## mdf-1, MAD (Yeast Mitosis arrest DeFicient) related, Caenorhabditis elegans

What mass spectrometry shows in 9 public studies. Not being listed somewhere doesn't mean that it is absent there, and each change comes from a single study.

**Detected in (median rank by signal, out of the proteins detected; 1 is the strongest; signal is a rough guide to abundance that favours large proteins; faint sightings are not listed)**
gonad — rank 1600 of 2700 (1 study)
whole organism — rank 2500 of 4100 (4 studies, 2100 to 3200)
young adult — rank 2800 of 5400 (1 study)
whole animal — rank 2900 of 5000 (3 studies, 2800 to 3500)

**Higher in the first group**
200 µg/mL silica nanoparticles vs water mock control, in whole 4-day-old adult Caenorhabditis elegans EG1285 unc-47p::GFP GABAergic reporter worms: 1.7× (n=6)